**Oryctolagus cuniculus Fibrillarin (FBL)**

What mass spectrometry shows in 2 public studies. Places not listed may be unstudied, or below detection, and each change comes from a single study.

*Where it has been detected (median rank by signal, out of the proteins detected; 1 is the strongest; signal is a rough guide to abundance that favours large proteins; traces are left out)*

- liver — #440 of 1100 (1 study)
- liver (Oryctolagus cuniculus with Rabbit haemorrhagic disease virus) — #580 of 1200 (1 study)
- heart left ventricle — #2200 of 4300 (1 study)